**Plasmodium falciparum Uncharacterized protein (PF3D7_1228400)**

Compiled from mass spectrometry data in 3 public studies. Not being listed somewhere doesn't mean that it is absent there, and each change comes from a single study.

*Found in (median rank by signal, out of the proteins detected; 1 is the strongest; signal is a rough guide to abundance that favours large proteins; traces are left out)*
- gametocytes: no. 2100 of 4300 (1 study)
- cultured cells: no. 2000 of 3800 (2 studies, 1900 to 2100)
- asexual blood stage (Plasmodium falciparum with Homo sapiens): no. 3600 of 5900 (1 study)